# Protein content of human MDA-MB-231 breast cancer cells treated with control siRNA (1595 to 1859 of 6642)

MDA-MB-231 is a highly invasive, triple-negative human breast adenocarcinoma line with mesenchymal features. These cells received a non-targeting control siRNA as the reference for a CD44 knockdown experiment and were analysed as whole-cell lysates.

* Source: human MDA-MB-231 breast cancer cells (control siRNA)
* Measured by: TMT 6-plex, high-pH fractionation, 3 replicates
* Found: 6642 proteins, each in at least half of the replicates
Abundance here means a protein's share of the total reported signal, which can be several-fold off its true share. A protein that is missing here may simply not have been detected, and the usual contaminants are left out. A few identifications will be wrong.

* UQCRB – Cytochrome b-c1 complex subunit 7 [P14927]  0.014%
* JUP – Junction plakoglobin [P14923]  0.014%
* GORASP2 – Golgi reassembly-stacking protein 2 [Q9H8Y8]  0.014%
* TP53BP1 – TP53-binding protein 1 [Q12888]  0.014%
* B2M – Beta-2-microglobulin form pI 5.3 [H0YL18]  0.014%
* SEC62 – Translocation protein SEC62 [Q99442]  0.014%
* YARS2 – Tyrosine--tRNA ligase, mitochondrial [Q9Y2Z4]  0.014%
* FAM98B – Protein FAM98B [Q52LJ0]  0.014%
* PODXL – Podocalyxin [O00592]  0.014%
* SLIRP – SRA stem-loop-interacting RNA-binding protein, mitochondrial [Q9GZT3]  0.014%
* PMPCB – Mitochondrial-processing peptidase subunit beta [O75439]  0.014%
* LAMB3 – Laminin subunit beta-3 [Q13751]  0.014%
* COPZ1 – Coatomer subunit zeta-1 [F8VVA7]  0.014%
* ERC1 – ELKS/Rab6-interacting/CAST family member 1 [X6RLX0]  0.014%
* ZRANB2 – Zinc finger Ran-binding domain-containing protein 2 [O95218]  0.014%
* LARP4 – La-related protein 4 [Q71RC2]  0.014%
* BYSL – Bystin [Q13895]  0.014%
* RRP1 – Ribosomal RNA processing protein 1 homolog A [P56182]  0.014%
* ESF1 – ESF1 homolog [Q9H501]  0.014%
* RNF40 – E3 ubiquitin-protein ligase BRE1B [O75150]  0.014%
* TAF15 – TATA-binding protein-associated factor 2N [Q92804]  0.014%
* ATP5F1C – ATP synthase F(1) complex subunit gamma, mitochondrial [P36542]  0.014%
* PPP4R3A – Serine/threonine-protein phosphatase 4 regulatory subunit 3A [Q6IN85]  0.014%
* EXOC1 – Exocyst complex component 1 [Q9NV70]  0.014%
* URB1 – Nucleolar pre-ribosomal-associated protein 1 [O60287]  0.014%
* CSTF2 – Cleavage stimulation factor subunit 2 [P33240]  0.014%
* BLVRB – Flavin reductase (NADPH) [P30043]  0.014%
* PABPN1 – Polyadenylate-binding protein 2 [Q86U42]  0.014%
* WNK1 – Serine/threonine-protein kinase WNK1 [Q9H4A3]  0.014%
* HCCS – Holocytochrome c-type synthase [P53701]  0.014%
* PLOD2 – Procollagen-lysine,2-oxoglutarate 5-dioxygenase 2 [O00469]  0.014%
* USP15 – Ubiquitin carboxyl-terminal hydrolase 15 [Q9Y4E8]  0.014%
* SEC16A – Protein transport protein Sec16A [O15027]  0.014%
* ERCC2 – General transcription and DNA repair factor IIH helicase subunit XPD [P18074]  0.014%
* CRK – Adapter molecule crk [P46108]  0.014%
* PPFIA1 – Liprin-alpha-1 [Q13136]  0.014%
* GRSF1 – G-rich sequence factor 1 [Q12849]  0.014%
* CD55 – Complement decay-accelerating factor [P08174]  0.014%
* MOGS – Mannosyl-oligosaccharide glucosidase [Q13724]  0.014%
* NEMF – Ribosome quality control complex subunit NEMF [O60524]  0.014%
* ARL3 – ADP-ribosylation factor-like protein 3 [P36405]  0.014%
* VAPB – Vesicle-associated membrane protein-associated protein B/C [O95292]  0.014%
* SUCLA2 – Succinate--CoA ligase [ADP-forming] subunit beta, mitochondrial [Q9P2R7]  0.014%
* TIPRL – TIP41-like protein [O75663]  0.014%
* FKBP1A – Peptidyl-prolyl cis-trans isomerase FKBP1A [P62942]  0.014%
* SYNJ2 – Synaptojanin-2 [O15056]  0.014%
* ARPC1A – Actin-related protein 2/3 complex subunit 1A [Q92747]  0.014%
* NUCB1 – Nucleobindin-1 [Q02818]  0.014%
* LSS – Lanosterol synthase [P48449]  0.014%
* ARFGAP1 – ADP-ribosylation factor GTPase-activating protein 1 [Q8N6T3]  0.014%
* LMO7 – LIM domain only protein 7 [Q8WWI1]  0.013%
* FAU – 40S ribosomal protein S30 [E9PR30]  0.013%
* CORO1B – Coronin-1B [Q9BR76]  0.013%
* INPPL1 – Phosphatidylinositol 3,4,5-trisphosphate 5-phosphatase 2 [O15357]  0.013%
* PSMG1 – Proteasome assembly chaperone 1 [O95456]  0.013%
* SEC24D – Protein transport protein Sec24D [O94855]  0.013%
* CASK – Peripheral plasma membrane protein CASK [O14936]  0.013%
* CHD1 – Chromodomain-helicase-DNA-binding protein 1 [O14646]  0.013%
* EEF1E1 – Eukaryotic translation elongation factor 1 epsilon-1 [O43324]  0.013%
* PPP2R1B – Serine/threonine-protein phosphatase 2A 65 kDa regulatory subunit A beta isoform [P30154]  0.013%
* CEBPZ – CCAAT/enhancer-binding protein zeta [Q03701]  0.013%
* ARFIP1 – Arfaptin-1 [P53367]  0.013%
* DCK – Deoxycytidine kinase [D6RFG8]  0.013%
* CORO7 – Coronin-7 [P57737]  0.013%
* MORF4L2 – Mortality factor 4-like protein 2 [Q15014]  0.013%
* SIN3A – Paired amphipathic helix protein Sin3a [Q96ST3]  0.013%
* BMS1 – Ribosome biogenesis protein BMS1 homolog [Q14692]  0.013%
* MYCBP2 – E3 ubiquitin-protein ligase MYCBP2 [O75592]  0.013%
* S100A13 – Protein S100-A13 [Q99584]  0.013%
* GPAT3 – Glycerol-3-phosphate acyltransferase 3 [Q53EU6]  0.013%
* BCCIP – BRCA2 and CDKN1A-interacting protein [Q9P287]  0.013%
* SGPL1 – Sphingosine-1-phosphate lyase 1 [O95470]  0.013%
* TBC1D2 – TBC1 domain family member 2A [Q9BYX2]  0.013%
* PTCD3 – Small ribosomal subunit protein mS39 [Q96EY7]  0.013%
* PDHX – Pyruvate dehydrogenase protein X component, mitochondrial [O00330]  0.013%
* SPART – Spartin [Q8N0X7]  0.013%
* PTPRJ – Receptor-type tyrosine-protein phosphatase eta [A0A087WVC6]  0.013%
* OSBPL3 – Oxysterol-binding protein-related protein 3 [Q9H4L5]  0.013%
* SCAMP3 – Secretory carrier-associated membrane protein 3 [O14828]  0.013%
* PARP4 – Protein mono-ADP-ribosyltransferase PARP4 [Q9UKK3]  0.013%
* LIG1 – DNA ligase 1 [P18858]  0.013%
* UROD – Uroporphyrinogen decarboxylase [P06132]  0.013%
* ACSL3 – Fatty acid CoA ligase Acsl3 [O95573]  0.013%
* CRNKL1 – Crooked neck-like protein 1 [Q9BZJ0]  0.013%
* MAD2L1 – Mitotic spindle assembly checkpoint protein MAD2A [Q13257]  0.013%
* FAM114A1 – Protein NOXP20 [Q8IWE2]  0.013%
* GET3 – ATPase GET3 [O43681]  0.013%
* DHRS7B – Dehydrogenase/reductase SDR family member 7B [Q6IAN0]  0.013%
* GNE – Bifunctional UDP-N-acetylglucosamine 2-epimerase/N-acetylmannosamine kinase [Q9Y223]  0.013%
* RALA – Ras-related protein Ral-A [P11233]  0.013%
* CMTR1 – Cap-specific mRNA (nucleoside-2'-O-)-methyltransferase 1 [Q8N1G2]  0.013%
* NUP188 – Nucleoporin NUP188 [Q5SRE5]  0.013%
* DDX41 – Probable ATP-dependent RNA helicase DDX41 [J3KNN5]  0.013%
* SEH1L – Nucleoporin SEH1 [Q96EE3]  0.013%
* PAPOLA – Poly(A) polymerase alpha [P51003]  0.013%
* EXOC4 – Exocyst complex component 4 [Q96A65]  0.013%
* DDX50 – ATP-dependent RNA helicase DDX50 [Q9BQ39]  0.013%
* ZC3H18 – Zinc finger CCCH domain-containing protein 18 [E7ERS3]  0.013%
* AP3M1 – AP-3 complex subunit mu-1 [Q9Y2T2]  0.013%
* TBL2 – Transducin beta-like protein 2 [Q9Y4P3]  0.013%
* NLN – Neurolysin, mitochondrial [Q9BYT8]  0.013%
* HIBCH – 3-hydroxyisobutyryl-CoA hydrolase, mitochondrial [Q6NVY1]  0.013%
* POLA1 – DNA polymerase [A6NMQ1]  0.013%
* RRAS2 – Ras-related protein R-Ras2 [P62070]  0.013%
* MRPL15 – Large ribosomal subunit protein uL15m [Q9P015]  0.013%
* PRMT3 – Protein arginine N-methyltransferase 3 [O60678]  0.013%
* NLE1 – Notchless protein homolog 1 [Q9NVX2]  0.013%
* KIAA1217 – Sickle tail protein homolog [Q5T5P2]  0.013%
* POLR1E – DNA-directed RNA polymerase I subunit RPA49 [Q9GZS1]  0.013%
* TPD52 – Tumor protein D52 [P55327]  0.013%
* PIN4 – Peptidyl-prolyl cis-trans isomerase NIMA-interacting 4 [Q9Y237]  0.013%
* OCIAD2 – OCIA domain-containing protein 2 [Q56VL3]  0.013%
* EML4 – Echinoderm microtubule-associated protein-like 4 [Q9HC35]  0.013%
* LSM2 – U6 snRNA-associated Sm-like protein LSm2 [Q9Y333]  0.013%
* GJA9-MYCBP – Protein GJA9-MYCBP [A0A087WV05]  0.013%
* SRSF11 – Serine/arginine-rich splicing factor 11 [Q05519]  0.013%
* GATAD2A – Transcriptional repressor p66-alpha [Q86YP4]  0.013%
* PFDN1 – Prefoldin subunit 1 [O60925]  0.013%
* TMTC3 – Protein O-mannosyl-transferase TMTC3 [Q6ZXV5]  0.013%
* MRPL44 – Large ribosomal subunit protein mL44 [Q9H9J2]  0.013%
* VPS26A – Vacuolar protein sorting-associated protein 26A [O75436]  0.013%
* UCHL5 – Ubiquitin carboxyl-terminal hydrolase [Q5LJA9]  0.013%
* PPP1R13L – RelA-associated inhibitor [Q8WUF5]  0.013%
* GOLIM4 – Golgi integral membrane protein 4 [O00461]  0.013%
* ENSA – Alpha-endosulfine [Q5T5H1]  0.013%
* KPNA6 – Importin subunit alpha-7 [O60684]  0.013%
* NIFK – MKI67 FHA domain-interacting nucleolar phosphoprotein [Q9BYG3]  0.013%
* PFDN5 – Prefoldin subunit 5 [Q99471]  0.013%
* DIAPH2 – Protein diaphanous homolog 2 [C9J6U3]  0.013%
* TUBB3 – Tubulin beta-3 chain [Q13509]  0.013%
* HSPBP1 – Hsp70-binding protein 1 [Q9NZL4]  0.013%
* NOL11 – Nucleolar protein 11 [Q9H8H0]  0.013%
* DIP2B – Disco-interacting protein 2 homolog B [Q9P265]  0.013%
* DDX47 – Probable ATP-dependent RNA helicase DDX47 [Q9H0S4]  0.013%
* GNS – N-acetylglucosamine-6-sulfatase [P15586]  0.013%
* MRPL37 – Large ribosomal subunit protein mL37 [Q9BZE1]  0.013%
* NMD3 – 60S ribosomal export protein NMD3 [C9JA08]  0.013%
* SRSF2 – Serine/arginine-rich splicing factor 2 [Q01130]  0.013%
* RAB1A – Ras-related protein Rab-1A [P62820]  0.013%
* HSPA14 – Heat shock 70 kDa protein 14 [Q0VDF9]  0.013%
* CMBL – Carboxymethylenebutenolidase homolog [Q96DG6]  0.013%
* SEC23IP – SEC23-interacting protein [Q9Y6Y8]  0.013%
* PTGES2 – Prostaglandin E synthase 2 [Q9H7Z7]  0.013%
* WBP11 – WW domain-binding protein 11 [Q9Y2W2]  0.013%
* HTT – Huntingtin [P42858]  0.013%
* ADRM1 – Proteasomal ubiquitin receptor ADRM1 [Q16186]  0.013%
* UTP18 – U3 small nucleolar RNA-associated protein 18 homolog [Q9Y5J1]  0.013%
* ALDH16A1 – Aldehyde dehydrogenase family 16 member A1 [Q8IZ83]  0.013%
* COPS7A – COP9 signalosome complex subunit 7a [Q9UBW8]  0.013%
* SPR – Sepiapterin reductase [P35270]  0.013%
* NUDT21 – Cleavage and polyadenylation specificity factor subunit 5 [O43809]  0.013%
* MCMBP – Mini-chromosome maintenance complex-binding protein [Q9BTE3]  0.013%
* CLGN – Calmegin [O14967]  0.013%
* SLC25A22 – Mitochondrial glutamate carrier 1 [Q9H936]  0.013%
* EIF4E – Eukaryotic translation initiation factor 4E [D6RBW1]  0.013%
* CCDC6 – Coiled-coil domain-containing protein 6 [Q16204]  0.012%
* NDUFS3 – NADH dehydrogenase [ubiquinone] iron-sulfur protein 3, mitochondrial [O75489]  0.012%
* KDM3B – Lysine-specific demethylase 3B [Q7LBC6]  0.012%
* DOCK9 – Dedicator of cytokinesis protein 9 [Q9BZ29]  0.012%
* VPS29 – Vacuolar protein sorting-associated protein 29 [F8VXU5]  0.012%
* HBS1L – HBS1-like protein [Q9Y450]  0.012%
* RAB21 – Ras-related protein Rab-21 [Q9UL25]  0.012%
* UBE2S – Ubiquitin-conjugating enzyme E2 S [Q16763]  0.012%
* ERH – Enhancer of rudimentary homolog [P84090]  0.012%
* ESD – S-formylglutathione hydrolase [P10768]  0.012%
* ARPC5L – Actin-related protein 2/3 complex subunit 5-like protein [Q9BPX5]  0.012%
* EXOC8 – Exocyst complex component 8 [Q8IYI6]  0.012%
* CDCP1 – CUB domain-containing protein 1 [Q9H5V8]  0.012%
* PRKAA1 – 5'-AMP-activated protein kinase catalytic subunit alpha-1 [Q13131]  0.012%
* SUMO3 – Small ubiquitin-related modifier 3 [A8MU27]  0.012%
* RBM17 – Splicing factor 45 [Q96I25]  0.012%
* AASDHPPT – L-aminoadipate-semialdehyde dehydrogenase-phosphopantetheinyl transferase [Q9NRN7]  0.012%
* UTP14A – U3 small nucleolar RNA-associated protein 14 homolog A [Q9BVJ6]  0.012%
* ABHD10 – Palmitoyl-protein thioesterase ABHD10, mitochondrial [Q9NUJ1]  0.012%
* RRP15 – RRP15-like protein [Q9Y3B9]  0.012%
* UBE2C – Ubiquitin-conjugating enzyme E2 C [O00762]  0.012%
* DOCK5 – Dedicator of cytokinesis protein 5 [Q9H7D0]  0.012%
* SF3B6 – Splicing factor 3B subunit 6 [Q9Y3B4]  0.012%
* SAP18 – Histone deacetylase complex subunit SAP18 [O00422]  0.012%
* SMARCA1 – SWI/SNF-related matrix-associated actin-dependent regulator of chromatin subfamily A member 1 [P28370]  0.012%
* PYCR2 – Pyrroline-5-carboxylate reductase 2 [Q96C36]  0.012%
* PCNT – Pericentrin [O95613]  0.012%
* SACS – Sacsin [Q9NZJ4]  0.012%
* XAB2 – Pre-mRNA-splicing factor SYF1 [Q9HCS7]  0.012%
* FAF1 – FAS-associated factor 1 [Q9UNN5]  0.012%
* MYO18A – Unconventional myosin-XVIIIa [Q92614]  0.012%
* ECD – Protein ecdysoneless homolog [O95905]  0.012%
* SOD2 – Superoxide dismutase [Mn], mitochondrial [P04179]  0.012%
* EIF2B2 – Translation initiation factor eIF2B subunit beta [P49770]  0.012%
* WDR5 – WD repeat-containing protein 5 [P61964]  0.012%
* NOL10 – Nucleolar protein 10 [Q9BSC4]  0.012%
* DSG2 – Desmoglein-2 [Q14126]  0.012%
* SLC7A1 – High affinity cationic amino acid transporter 1 [P30825]  0.012%
* ARL2 – ADP-ribosylation factor-like protein 2 [P36404]  0.012%
* PPP1R7 – Protein phosphatase 1 regulatory subunit 7 [Q15435]  0.012%
* TUBB2A – Tubulin beta-2A chain [Q13885]  0.012%
* TRIP11 – Thyroid receptor-interacting protein 11 [Q15643]  0.012%
* PCYT1A – Choline-phosphate cytidylyltransferase A [C9JEJ2]  0.012%
* KIAA1671 – Uncharacterized protein KIAA1671 [Q9BY89]  0.012%
* NUP210 – Nuclear pore membrane glycoprotein 210 [Q8TEM1]  0.012%
* GSTM1 – Glutathione S-transferase Mu 1 [P09488]  0.012%
* BCAS2 – Pre-mRNA-splicing factor SPF27 [O75934]  0.012%
* TRMT6 – tRNA (adenine(58)-N(1))-methyltransferase non-catalytic subunit TRM6 [Q9UJA5]  0.012%
* PRPSAP1 – Phosphoribosyl pyrophosphate synthase-associated protein 1 [Q14558]  0.012%
* ZNF622 – Cytoplasmic 60S subunit biogenesis factor ZNF622 [Q969S3]  0.012%
* AKR1C3 – Aldo-keto reductase family 1 member C3 [P42330]  0.012%
* STIM1 – STIM1L [G0XQ39]  0.012%
* RBM27 – RNA-binding protein 27 [Q9P2N5]  0.012%
* UBLCP1 – Ubiquitin-like domain-containing CTD phosphatase 1 [Q8WVY7]  0.012%
* UPF2 – Regulator of nonsense transcripts 2 [Q9HAU5]  0.012%
* RAB12 – Ras-related protein Rab-12 [Q6IQ22]  0.012%
* FHOD1 – FH1/FH2 domain-containing protein 1 [Q9Y613]  0.012%
* SOAT1 – Sterol O-acyltransferase 1 [P35610]  0.012%
* RTF1 – RNA polymerase-associated protein RTF1 homolog [Q92541]  0.012%
* CDK6 – Cyclin-dependent kinase 6 [Q00534]  0.012%
* RABEP1 – Rab GTPase-binding effector protein 1 [Q15276]  0.012%
* ATAD2 – ATPase family AAA domain-containing protein 2 [Q6PL18]  0.012%
* CC2D1A – Coiled-coil and C2 domain-containing protein 1A [Q6P1N0]  0.012%
* ITCH – E3 ubiquitin-protein ligase Itchy homolog [Q96J02]  0.012%
* SCCPDH – Saccharopine dehydrogenase-like oxidoreductase [Q8NBX0]  0.012%
* NBN – Nibrin [O60934]  0.012%
* HMBS – Porphobilinogen deaminase [P08397]  0.012%
* RPS6KA4 – Ribosomal protein S6 kinase alpha-4 [O75676]  0.012%
* SEC11A – Signal peptidase complex catalytic subunit SEC11A [P67812]  0.012%
* RPA2 – Replication protein A 32 kDa subunit [P15927]  0.012%
* DNAJC3 – DnaJ homolog subfamily C member 3 [Q13217]  0.012%
* SLC35B2 – Adenosine 3'-phospho 5'-phosphosulfate transporter 1 [Q8TB61]  0.012%
* PHC2 – Polyhomeotic-like protein 2 [Q8IXK0]  0.012%
* EFL1 – Elongation factor-like GTPase 1 [Q7Z2Z2]  0.012%
* ARHGDIB – Rho GDP-dissociation inhibitor 2 [P52566]  0.012%
* ELOC – Elongin-C [Q15369]  0.012%
* ELOB – Elongin-B [Q15370]  0.012%
* RBBP4 – Histone-binding protein RBBP4 [Q09028]  0.012%
* AURKA – Aurora kinase A [O14965]  0.012%
* MAPKAPK2 – MAP kinase-activated protein kinase 2 [P49137]  0.012%
* STK4 – Serine/threonine-protein kinase 4 [Q13043]  0.012%
* NUCB2 – Nucleobindin 2, isoform CRA_b [A0A087WSV8]  0.012%
* MRPL39 – Large ribosomal subunit protein mL39 [Q9NYK5]  0.012%
* JPT2 – Jupiter microtubule associated homolog 2 [Q9H910]  0.012%
* UBE3A – Ubiquitin-protein ligase E3A [Q05086]  0.012%
* CTSB – Cathepsin B [P07858]  0.012%
* SCARB2 – Lysosome membrane protein 2 [Q14108]  0.012%
* PTMS – Parathymosin [P20962]  0.012%
* RBM15 – RNA-binding protein 15 [Q96T37]  0.012%
* TNS3 – Tensin-3 [Q68CZ2]  0.012%
* SNRPD1 – Small nuclear ribonucleoprotein Sm D1 [P62314]  0.012%
* TM9SF2 – Transmembrane 9 superfamily member 2 [Q99805]  0.012%
* OCIAD1 – OCIA domain-containing protein 1 [Q9NX40]  0.012%
* CNBP – CCHC-type zinc finger nucleic acid binding protein [P62633]  0.012%
* MAD1L1 – Mitotic spindle assembly checkpoint protein MAD1 [Q9Y6D9]  0.012%
* PPP4R1 – Serine/threonine-protein phosphatase 4 regulatory subunit 1 [Q8TF05]  0.012%
* JPT1 – Jupiter microtubule associated homolog 1 [Q9UK76]  0.012%
* TRIR – Telomerase RNA component interacting RNase [Q9BQ61]  0.012%
* URB2 – Unhealthy ribosome biogenesis protein 2 homolog [Q14146]  0.012%
* ARAF – Serine/threonine-protein kinase A-Raf [P10398]  0.012%
* OTUD4 – OTU domain-containing protein 4 [Q01804]  0.012%
* CDK11B – Cyclin-dependent kinase 11B [P21127]  0.012%
* KRI1 – Protein KRI1 homolog [Q8N9T8]  0.012%
* ANAPC7 – Anaphase-promoting complex subunit 7 [Q9UJX3]  0.012%
* SRRM1 – Serine/arginine repetitive matrix protein 1 [A9Z1X7]  0.012%
* PITPNA – Phosphatidylinositol transfer protein alpha isoform [Q00169]  0.012%
* FXR2 – RNA-binding protein FXR2 [P51116]  0.012%
* NCOR1 – Nuclear receptor corepressor 1 [O75376]  0.012%
* NAXE – NAD(P)H-hydrate epimerase [Q8NCW5]  0.012%
* SUN2 – SUN domain-containing protein 2 [Q9UH99]  0.012%